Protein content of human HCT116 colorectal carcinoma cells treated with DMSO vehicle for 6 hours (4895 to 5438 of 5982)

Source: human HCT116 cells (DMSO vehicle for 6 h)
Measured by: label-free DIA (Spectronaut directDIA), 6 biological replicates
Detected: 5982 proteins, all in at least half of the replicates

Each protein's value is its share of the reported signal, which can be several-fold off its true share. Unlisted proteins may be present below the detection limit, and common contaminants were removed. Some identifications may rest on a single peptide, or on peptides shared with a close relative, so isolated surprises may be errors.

AKAP9: 11 ppm; RIPOR2: 11 ppm; TMEM106B: 11 ppm; ALDH3B1: 11 ppm; TAF7: 11 ppm; RAD51AP1: 11 ppm; MLKL: 11 ppm; RNASEH2C: 11 ppm; ASAP1: 11 ppm; ESS2: 11 ppm; STX17: 11 ppm; GULP1: 11 ppm.
FAM204A: 11 ppm; RBM24/RBM38: 11 ppm; PCBD2: 11 ppm; IKBKB: 11 ppm, found in 5 of 6; SGF29: 11 ppm; XPO6: 11 ppm; B4GALT5/B4GALT6: 11 ppm; XRCC3: 11 ppm; DCAF15: 11 ppm; RBM45: 11 ppm; KIF20A: 11 ppm; P3H3: 11 ppm.
SIPA1L1: 11 ppm; CENPV: 11 ppm; PMF1: 11 ppm; NSD2: 11 ppm; REXO4: 11 ppm; STX4: 11 ppm; GTF2A2: 11 ppm; PHKB: 11 ppm; MAPK9: 11 ppm; AGPAT3: 11 ppm; CA13: 11 ppm; NEIL2: 11 ppm.
HAUS5: 11 ppm; CTH: 11 ppm; ICMT: 11 ppm; HELB: 11 ppm; H6PD: 11 ppm; LAMTOR2: 11 ppm; AGPAT4: 11 ppm; APPL2: 10 ppm; UBASH3B: 10 ppm; NUP42: 10 ppm; ERLEC1: 10 ppm; NBN: 10 ppm.
ZFYVE19: 10 ppm; CNOT11: 10 ppm; ATP2C1: 10 ppm; NCAPD3: 10 ppm; MTG2: 10 ppm; NCAPH2: 10 ppm; FAAP100: 10 ppm; WWTR1: 10 ppm; MTMR2: 10 ppm; PEX11B: 10 ppm; TRAFD1: 10 ppm; TMEM65: 10 ppm.
LAMB1: 10 ppm; SAP30: 10 ppm; METTL14: 10 ppm; MCEE: 10 ppm; TUT7: 10 ppm; XYLB: 10 ppm; NR2F6: 10 ppm; REEP4: 10 ppm; AGAP3: 10 ppm; FBXO30: 10 ppm; FAM107B: 10 ppm; INPPL1: 10 ppm.
MGAT1: 10 ppm; BCR: 10 ppm; FAM83B: 10 ppm; GRN: 10 ppm; CENPF: 10 ppm; KIF16B: 10 ppm; HOMER1: 10 ppm; SREK1IP1: 10 ppm; PITPNC1: 10 ppm; DGAT1: 10 ppm; CHKA: 10 ppm; SNX18: 10 ppm.
BECN1: 10 ppm; UBAP1: 10 ppm; RBSN: 10 ppm; EP400: 10 ppm; RC3H2: 10 ppm; EXOC6: 10 ppm; METTL16: 10 ppm; NADSYN1: 10 ppm; TGM2: 10 ppm; NUBPL: 10 ppm; PRKAR2B: 10 ppm; ACP2: 10 ppm.
RBMS1: 10 ppm; SMG5: 10 ppm; SLIRP-OT1: 10 ppm; MICA: 10 ppm; PLD6: 10 ppm; USP47: 10 ppm; ARHGAP10: 10 ppm; LRRC41: 10 ppm; IRS1: 9.9 ppm; MRI1: 9.9 ppm; UBR1: 9.9 ppm; MTMR14: 9.9 ppm.
PANX1: 9.9 ppm; NKAP: 9.9 ppm; WASHC2A/WASHC2C: 9.9 ppm; RAB27A: 9.9 ppm; NDUFAF7: 9.9 ppm; ISCA1: 9.8 ppm; MOB2: 9.8 ppm; STEAP3: 9.8 ppm; ALKBH4: 9.8 ppm; PPP4R3A: 9.8 ppm; BCKDHA: 9.8 ppm; PRAG1: 9.7 ppm.
C15orf40: 9.7 ppm; PDPK1: 9.7 ppm; BRD1: 9.7 ppm; FYCO1: 9.7 ppm; GRB7: 9.7 ppm; TENT4B: 9.7 ppm; NEDD4: 9.7 ppm; POLD3: 9.7 ppm; EEF2K: 9.7 ppm; ZMYND8: 9.6 ppm; CNOT6L/CNOT6: 9.6 ppm; NHSL3: 9.6 ppm.
FANCG: 9.6 ppm; ADNP2: 9.6 ppm; TFAP4: 9.6 ppm; DTX3L: 9.6 ppm; ERCC6: 9.6 ppm; ENO3: 9.6 ppm; CC2D1B: 9.6 ppm; DDX60L: 9.6 ppm; DNAH1: 9.6 ppm; APOBEC3F: 9.6 ppm; RNF139: 9.6 ppm, found in 5 of 6; VPS39: 9.6 ppm.
GABPB1: 9.6 ppm; EBP: 9.5 ppm; EXOC6B: 9.5 ppm; RP2: 9.5 ppm; RTL8C/RTL8A: 9.5 ppm; TRAPPC1: 9.5 ppm; NIPSNAP3A: 9.5 ppm; HAUS2: 9.5 ppm; CNOT8: 9.5 ppm; MED28: 9.5 ppm; STAT2: 9.4 ppm; OSBPL10: 9.4 ppm.
TPRKB: 9.4 ppm; SLC30A9: 9.4 ppm; SEL1L3: 9.4 ppm; FHOD1: 9.4 ppm; IFI30: 9.4 ppm; PTEN: 9.4 ppm; CUEDC1: 9.4 ppm; CHEK2: 9.4 ppm; IMPA2: 9.4 ppm; NCK2: 9.3 ppm; PRPF18: 9.3 ppm; APLP2: 9.3 ppm.
AURKA: 9.3 ppm; RELL1: 9.3 ppm; RABGAP1: 9.3 ppm; ROMO1: 9.3 ppm; MTRR: 9.3 ppm; SELENOF: 9.3 ppm; ANAPC16: 9.3 ppm; PRMT7: 9.3 ppm; CHAC2: 9.3 ppm; DMAC2L: 9.3 ppm; TMEM38B: 9.3 ppm; IGLL5: 9.3 ppm.
PCCA: 9.3 ppm; CLIC3: 9.3 ppm; GGPS1: 9.3 ppm; RPUSD4: 9.3 ppm; MLXIP: 9.3 ppm; SNX30: 9.3 ppm; OSBPL6: 9.2 ppm; MRPS21: 9.2 ppm; ARIH2: 9.2 ppm; ITGA5: 9.2 ppm; PDK2: 9.2 ppm; MTRES1: 9.2 ppm.
DCTN5: 9.2 ppm; CAMKK2: 9.2 ppm; ELMO2: 9.2 ppm; CWC25: 9.1 ppm; MACO1: 9.1 ppm; SRCAP: 9.1 ppm; CDCA2: 9.1 ppm; ALKBH6: 9.1 ppm; CYP2S1: 9.1 ppm; NKIRAS2: 9.1 ppm; MTRF1L: 9.1 ppm; METTL1: 9.1 ppm.
TXNRD2: 9.1 ppm; PARS2: 9.1 ppm; IFRD2: 9.1 ppm; PI4KB: 9.1 ppm; DDX3Y: 9.1 ppm; UTRN: 9.1 ppm; ITSN2: 9.1 ppm; TGOLN2: 9.1 ppm; KAT5: 9 ppm; NAGLU: 9 ppm; CCDC93: 9 ppm; MICAL1: 9 ppm.
BMP2K: 9 ppm; CASP2: 9 ppm; RAB3B: 9 ppm; FAM114A1: 9 ppm; PCIF1: 9 ppm; TRAPPC13: 9 ppm; DTWD1: 9 ppm; PSMB9: 9 ppm; UBAC1: 9 ppm; ABR: 9 ppm; EPM2AIP1: 9 ppm; RANGRF: 9 ppm.
NTHL1: 9 ppm; TP53BP2: 9 ppm; ERICH1: 8.9 ppm; MANBAL: 8.9 ppm; LYRM2: 8.9 ppm; CERCAM: 8.9 ppm; TBC1D22A: 8.9 ppm; SLC25A32: 8.9 ppm; MECP2: 8.9 ppm; GPN3: 8.9 ppm; PARP2: 8.9 ppm; SETX: 8.9 ppm.
TDP1: 8.9 ppm; NKIRAS1: 8.9 ppm; TRIM38: 8.8 ppm; ABCB8: 8.8 ppm; CHID1: 8.8 ppm; ARB2A: 8.8 ppm; BAG1: 8.8 ppm; CTTNBP2NL: 8.8 ppm; TCF20: 8.8 ppm; CEP78: 8.8 ppm; POLR2F: 8.8 ppm; SIRT3: 8.8 ppm.
TNK1: 8.8 ppm; ITSN1: 8.8 ppm; RSBN1L: 8.8 ppm; WWP2: 8.8 ppm; RANBP6: 8.7 ppm; MRM2: 8.7 ppm; MED27: 8.7 ppm; TRPT1: 8.7 ppm; QSER1: 8.7 ppm; SMG7: 8.7 ppm; TACC2: 8.7 ppm; FNDC3B: 8.7 ppm.
NEK7: 8.7 ppm; DICER1: 8.7 ppm; ARHGEF10L: 8.7 ppm; FASTKD1: 8.7 ppm; NFATC1: 8.7 ppm; THADA: 8.7 ppm; RFX1: 8.7 ppm; SAP30L: 8.7 ppm; ALAS1: 8.6 ppm; MARCHF6: 8.6 ppm; CENPB: 8.6 ppm; ERGIC2: 8.6 ppm.
MED1: 8.6 ppm; HUS1: 8.6 ppm; UAP1L1: 8.6 ppm; TOB1: 8.6 ppm; LPCAT2: 8.6 ppm; TNIK: 8.6 ppm; PDLIM3: 8.6 ppm; MRS2: 8.6 ppm; CACTIN: 8.6 ppm; NCOA3: 8.5 ppm; FOXJ3: 8.5 ppm; SLC25A20: 8.5 ppm.
EEF1AKMT2: 8.5 ppm; CUX1: 8.5 ppm; CTSH: 8.5 ppm; GPC1: 8.5 ppm; KDF1: 8.5 ppm; RDH10: 8.5 ppm; TRIM59: 8.5 ppm; SELENOS: 8.5 ppm; MAP2: 8.5 ppm; CCNL2: 8.5 ppm; AP1AR: 8.5 ppm; PGPEP1: 8.5 ppm.
WDR41: 8.4 ppm; ATP5IF1: 8.4 ppm; GALNT6: 8.4 ppm; ASB6: 8.4 ppm; NF2: 8.4 ppm; SUPT7L: 8.4 ppm; DHX57: 8.4 ppm; GDAP2: 8.4 ppm; CBX4: 8.4 ppm; CLCN3: 8.4 ppm; CCNC: 8.4 ppm; TRAM1: 8.4 ppm.
DYRK1A: 8.4 ppm; RP9: 8.4 ppm; MST1R: 8.4 ppm; SNX15: 8.4 ppm; TRMT11: 8.4 ppm; BRF1: 8.4 ppm; HSCB: 8.4 ppm; ZNF687: 8.4 ppm; TBC1D8B: 8.3 ppm; PLD2: 8.3 ppm; MAOA: 8.3 ppm; ALKBH3: 8.3 ppm.
STK11IP: 8.3 ppm; CCNYL1: 8.3 ppm; LRIF1: 8.3 ppm; RPP14: 8.3 ppm; ALDH3B2: 8.3 ppm; KIF3B: 8.3 ppm; KLHL11: 8.3 ppm; MCM3AP: 8.3 ppm; CENPH: 8.3 ppm; ATG14: 8.3 ppm; BTBD2/BTBD1: 8.3 ppm; FADS1: 8.3 ppm.
SLC33A1: 8.3 ppm; PPP6R2: 8.2 ppm; RAB8B: 8.2 ppm; ISG20L2: 8.2 ppm; BHMT: 8.2 ppm; ISOC2: 8.2 ppm; PEX3: 8.2 ppm; DCAKD: 8.2 ppm; DCAF16: 8.2 ppm; KMT2A: 8.2 ppm; CAMSAP2: 8.2 ppm; UBE2J1: 8.2 ppm.
IRS2: 8.2 ppm; HSD17B8: 8.2 ppm; SSX2IP: 8.1 ppm; MYOCD: 8.1 ppm, found in 5 of 6; TOP3A: 8.1 ppm; C5orf24: 8.1 ppm; GGA2: 8.1 ppm; AMD1: 8.1 ppm; SETD2: 8.1 ppm; TMEM179B: 8.1 ppm; SMC6: 8.1 ppm; WDR54: 8.1 ppm.
ZNF629: 8.1 ppm; RBPMS2: 8.1 ppm; GALK2: 8.1 ppm; KAT2A: 8.1 ppm; NCOR2: 8.1 ppm; CDC26: 8.1 ppm; ALKBH2: 8 ppm; DNAH5: 8 ppm; ZBTB11: 8 ppm; MPP1: 8 ppm; AMPD3: 8 ppm; ARAP1: 8 ppm.
ARL14EP: 8 ppm; DENND4C: 8 ppm; MT-ND5: 8 ppm; HMGN5: 8 ppm; TRAF2: 8 ppm; GNE: 8 ppm; ELP4: 8 ppm; R3HCC1L: 8 ppm; KCTD3: 8 ppm; GHITM: 8 ppm; MICAL2: 8 ppm; ZNF121: 8 ppm, found in 5 of 6.
CDC45: 8 ppm; TPRN: 8 ppm; PHF2: 8 ppm; PAK1: 7.9 ppm; RGPD5: 7.9 ppm; CDCA3: 7.9 ppm; TBC1D17: 7.9 ppm; FAM210A: 7.9 ppm; SPAG1: 7.9 ppm; RASA2: 7.9 ppm; ELOVL7: 7.9 ppm; TRIO: 7.9 ppm.
LARP1B: 7.9 ppm; FGD4: 7.9 ppm; MINDY3: 7.9 ppm; ZC3H7A: 7.9 ppm; NSUN6: 7.9 ppm; RAB11FIP5: 7.8 ppm; SELENOM: 7.8 ppm; THAP12: 7.8 ppm; MAGEA3: 7.8 ppm; DHRS3: 7.8 ppm; SIRT6: 7.8 ppm; OMA1: 7.8 ppm.
SLC20A2: 7.8 ppm; PIK3CB: 7.8 ppm; STK4: 7.8 ppm; CCDC71L: 7.8 ppm; SAMD9: 7.8 ppm; DROSHA: 7.7 ppm; THOC7: 7.7 ppm; TRIAP1: 7.7 ppm; TAF6L: 7.7 ppm; CPNE8: 7.7 ppm; RAPGEF6: 7.7 ppm; NAB1: 7.7 ppm.
ETV3: 7.7 ppm; ZNF609: 7.7 ppm; PLEKHG3: 7.6 ppm; PRSS8: 7.6 ppm; POGLUT2: 7.6 ppm; PLEKHF1: 7.6 ppm; ARRDC1: 7.6 ppm; CEMIP2: 7.6 ppm; PACC1: 7.6 ppm; RABEP2: 7.6 ppm; CLCC1: 7.6 ppm; L3MBTL3: 7.6 ppm.
TIAM1: 7.6 ppm; VPS37B: 7.6 ppm; RAB31: 7.6 ppm; PPP2R2D: 7.6 ppm; PPP1R21: 7.6 ppm; MTFR1: 7.6 ppm; PARG: 7.6 ppm; DCP1B: 7.6 ppm; NMT2: 7.6 ppm; FAM118B: 7.6 ppm; GTF2H1: 7.6 ppm; BBX: 7.5 ppm.
CARMIL2: 7.5 ppm; ERCC3: 7.5 ppm; DNAAF2: 7.5 ppm; AFTPH: 7.5 ppm; GABARAPL1: 7.5 ppm; TRIB1: 7.5 ppm; IPO13: 7.5 ppm; BRAF: 7.5 ppm; MED16: 7.5 ppm; INTS5: 7.5 ppm; UBXN8: 7.5 ppm; CHM: 7.5 ppm.
ZBTB21: 7.5 ppm; FARP1: 7.5 ppm; VPS35L: 7.5 ppm; PKP4: 7.5 ppm; PACS1: 7.5 ppm; SLC25A15: 7.4 ppm; TJAP1: 7.4 ppm; WDCP: 7.4 ppm; DSN1: 7.4 ppm; NME6: 7.4 ppm; ETNK1: 7.4 ppm; BCS1L: 7.4 ppm.
PMM1: 7.4 ppm; SLC25A19: 7.4 ppm; WDR53: 7.4 ppm; RNF187: 7.4 ppm; NOTCH2: 7.3 ppm; TARS2: 7.3 ppm; TRIM11: 7.3 ppm; POLR3E: 7.3 ppm; VARS2: 7.3 ppm; RUSF1: 7.3 ppm; SNX7: 7.3 ppm; MICU1: 7.3 ppm.
SLC38A5: 7.3 ppm; C6orf89: 7.3 ppm; CCDC186: 7.3 ppm; THEM4: 7.3 ppm; TNIP1: 7.3 ppm; METTL5: 7.3 ppm; RCCD1: 7.3 ppm; FANCA: 7.3 ppm; PRMT9: 7.3 ppm; NFIA: 7.3 ppm; SLC30A5: 7.2 ppm; MAP3K20: 7.2 ppm.
RB1CC1: 7.2 ppm; CDC6: 7.2 ppm; NBAS: 7.2 ppm; USP32: 7.2 ppm; ZNF143: 7.2 ppm; DTNBP1: 7.2 ppm; MCC: 7.2 ppm; NSL1: 7.2 ppm; SLC16A10: 7.2 ppm; COMMD1: 7.2 ppm; RCHY1: 7.2 ppm; POLR2K: 7.1 ppm.
CDAN1: 7.1 ppm; IFT74: 7.1 ppm; MTFMT: 7.1 ppm; FAM241A: 7.1 ppm; ANKRD39: 7.1 ppm; PTPRA: 7.1 ppm; INPP5K: 7.1 ppm; MB21D2: 7.1 ppm; SLC44A1: 7.1 ppm; DOP1B: 7.1 ppm; AKAP17A: 7.1 ppm; HMG20A: 7.1 ppm.
MSMO1: 7.1 ppm; TTF2: 7 ppm; NAT14: 7 ppm, found in 5 of 6; SUPT20H: 7 ppm; AMOTL2: 7 ppm, found in 5 of 6; AFF4: 7 ppm; CRYBG1: 7 ppm; BPGM: 7 ppm; CCNL1: 7 ppm; SLC16A9: 7 ppm; PPP1R12C: 7 ppm; RASSF7: 7 ppm.
DSC2: 7 ppm; TNFRSF6B: 7 ppm; FAM111B: 7 ppm; PPTC7: 7 ppm; EP300: 7 ppm; MAGI1: 7 ppm; PIP4K2B: 7 ppm; ARID1B: 7 ppm; CPNE2: 7 ppm; KIF14: 6.9 ppm; METTL8: 6.9 ppm; ACTMAP: 6.9 ppm.
DNAJC14: 6.9 ppm; COQ8B: 6.9 ppm; MAN1A1: 6.9 ppm; MARVELD2: 6.9 ppm.